## Gna12 Guanine nucleotide-binding protein subunit alpha-12, Mus musculus [P27600]

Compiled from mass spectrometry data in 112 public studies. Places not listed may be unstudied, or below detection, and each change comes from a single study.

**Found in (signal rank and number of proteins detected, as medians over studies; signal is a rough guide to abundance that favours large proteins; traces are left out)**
• tendon: no. 1100 of 2300 (1 study)
• sciatic nerve: no. 2000 of 6700 (4 studies, 1900 to 2400)
• splenic red pulp macrophages: no. 2100 of 6400 (1 study)
• IMG microglial cells: no. 2400 of 8300 (1 study)
• striatum: no. 2600 of 7800 (3 studies, 1600 to 3600)
• cerebellum: no. 2400 of 6300 (4 studies, 300 to 3700)
• dorsal root ganglion: no. 2900 of 7900 (3 studies, 1400 to 3100)
• liver sinusoidal endothelial cells: no. 2600 of 6500 (1 study)
• NIH-3T3 cells: no. 2600 of 5700 (1 study)
• glomerulus: no. 3100 of 7400 (2 studies, 3000 to 3200)
• thalamus: no. 3400 of 8800 (1 study)
• ventral tegmental area: no. 2100 of 3200 (1 study)
• subcutaneous adipose tissue: no. 3500 of 8700 (1 study)
• cultured microglia: no. 3200 of 7000 (1 study)
• cortical neurons: no. 3600 of 8600 (1 study)
• cardiomyocytes: no. 2900 of 5500 (1 study)
• brain: no. 3300 of 6900 (13 studies, middle half 3100 to 3600)
• visceral adipose tissue: no. 3800 of 8700 (1 study)
• glomeruli: no. 4000 of 9700 (1 study)
• kidney glomerulus: no. 3800 of 8800 (1 study)
• preosteoclasts: no. 3100 of 5600 (1 study)
• diaphragm: no. 3300 of 6100 (1 study)
• liver endothelial cells: no. 2700 of 4100 (1 study)
• brown adipose tissue: no. 3500 of 6600 (2 studies, 2500 to 4400)
• heart: no. 3100 of 4900 (5 studies, 680 to 3800)
• testis: no. 4200 of 8900 (2 studies, 930 to 7400)
• right atrium: no. 3300 of 5500 (2 studies, 2900 to 3800)
• cortical astrocytes: no. 3600 of 6500 (1 study)
• lung: no. 3900 of 7400 (6 studies, 3200 to 5200)
• microglia: no. 3800 of 7000 (5 studies, 2300 to 6700)
• hypothalamus: no. 3600 of 6300 (3 studies, 3600 to 3700)
• left ventricle: no. 3300 of 5000 (2 studies, 3000 to 3600)
• hippocampus: no. 3900 of 7000 (8 studies, middle half 3300 to 4500)
• kidney: no. 4600 of 8700 (2 studies, 4100 to 5100)
• forebrain: no. 4300 of 7600 (1 study)
• cortex: no. 4100 of 6700 (1 study)
• hippocampal neurons: no. 4300 of 7300 (2 studies, 3800 to 4900)
• liver: no. 4500 of 7400 (11 studies, middle half 3800 to 5600)
• bone marrow-derived macrophages: no. 4300 of 6400 (4 studies, 3000 to 4800)
• embryo head: no. 4700 of 7400 (1 study)
• embryonic fibroblasts: no. 5100 of 8500 (2 studies, 4900 to 5300)
• cerebral cortex: no. 4700 of 7200 (3 studies, 3900 to 5500)
• thoracic aorta: no. 5100 of 7900 (1 study)
• gonadal white adipocytes: no. 5000 of 7600 (1 study)
• fibroblasts: no. 5300 of 7900 (1 study)
• spinal cord macrophages: no. 5500 of 8400 (1 study)
• spleen: no. 5600 of 8100 (3 studies, 4000 to 6100)
• primary neurons: no. 6100 of 9200 (1 study)

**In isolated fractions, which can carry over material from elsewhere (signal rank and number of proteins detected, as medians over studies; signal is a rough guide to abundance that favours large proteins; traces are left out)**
• cultured cancer cell lines, extracellular vesicles: no. 50 of 1400 (1 study)
• K7M2 cells, extracellular vesicles: no. 160 of 700 (1 study)
• striatum, synaptosomes: no. 1300 of 7800 (1 study)

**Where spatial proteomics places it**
• plasma membrane: E14TG2a cells

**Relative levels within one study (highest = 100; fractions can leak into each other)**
• cultured microglia 100, microglia 29, BV-2 cells 6
• brain 100, kidney 66, liver 57
• sciatic nerve 100, dorsal root ganglion 49, dorsal spinal cord 43
• fractions of neural stem cells: nucleus 100, whole 67, cytosol 45
• tectum 100, striatum 89, cerebellum 83, septum 78, down to olfactory bulb 46
• fractions of 4T1 cells: small extracellular vesicles 100, motile vesicles 30, blebbisomes 30, large extracellular vesicles 26, down to 2800 g pellet 19

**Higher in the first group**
• Slc6a6 (TauT) knockout vs wild type, in Lin-negative leukemia stem cells sorted from spleens of leukemic mice: 1.6× (n=5)
• zygotene vs leptotene spermatocytes, in sorted male germ cells from mouse testis: 5.6× (n=3)

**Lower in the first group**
• LPS (10 ng/ml, 24 h) vs untreated, in bone marrow-derived macrophages differentiated in vitro with M-CSF from C57BL/6J mice: 1.6× (n=4)
• heterozygous Chchd10 mutant knock-in vs wild type, in heart tissue of mice: 1.4× (n=4)
• LPS (24 h) vs untreated, in wild type cells, in immortalized adult-derived mouse microglial (IMG) cells: 1.8× (n=3)
• LPS (24 h) vs untreated, in Kdm5b knockout cells, in immortalized adult-derived mouse microglial (IMG) cells: 2.1× (n=3)
• LPS (6 h) vs untreated, in immortalized mouse macrophages (wild type): 2.5× (n=3)
• LPS (24 h) vs untreated, in immortalized mouse macrophages (wild type): 3× (n=3)
• LPS (24 h) vs untreated, in MARCKS knockout cells, in immortalized mouse macrophages with CRISPR MARCKS knockout: 2.1× (n=3)
• anti-THSD7A IgG vs control IgG, in wild-type mice, in isolated glomeruli of mice: 2× (n=7)
• hepatocyte Tsc1 knockout with RagA GTP vs wild type, in livers of adult female mice after 24 h fasting: 1.4× (n=4)
• Neisseria OMVs (50 µg/mL, 24 h) vs PBS, in mouse macrophages in culture: 2.2× (n=3)
• LPS (100 ng/ml, 24 h) vs untrained, in macrophages differentiated in culture from mouse Hoxb8 progenitors with M-CSF: 1.7× (n=4)
• poly(I:C) (10 µg/ml, 24 h) vs untrained, in macrophages differentiated in culture from mouse Hoxb8 progenitors with M-CSF: 1.5× (n=4)
• day 21 vs day 7 of osteogenic differentiation, in matrix vesicles isolated from extracellular matrix of MC3T3-E1 mouse osteoblast cultures: 2.8× (n=3)
• tirapazamine-resistant subline (kept in 5 µM tirapazamine) vs parental line, in mouse MH22a hepatoma cells: 1.6× (n=3)
• APP NL-G-F knock-in vs wild type, 6 months old, in CD11b-positive microglia isolated from cerebrum of mice: 1.6× (n=3)
• APP NL-G-F knock-in vs wild type, 12 months old, in CD11b-positive microglia isolated from cerebrum of mice: 2× (n=3)
• early pachytene vs zygotene spermatocytes, in sorted male germ cells from mouse testis: 5.2× (n=3)

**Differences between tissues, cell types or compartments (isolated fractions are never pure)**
• MoVes vs small EVs, in extracellular vesicles from mouse 4T1 breast cancer cells: 2.9× lower (n=3)
• cerebellum vs frontal cortex, in Mus musculus: 1.5× higher (n=8)
• kidney vs brain, in Mus musculus: 1.5× lower (n=2)
• liver vs brain, in Mus musculus: 1.8× lower (n=2)
• nucleus vs cytosol, in mouse neural stem cells: 2.2× higher (n=4)
• podocytes vs endothelial cells, in Mus musculus: 2.8× higher (n=5)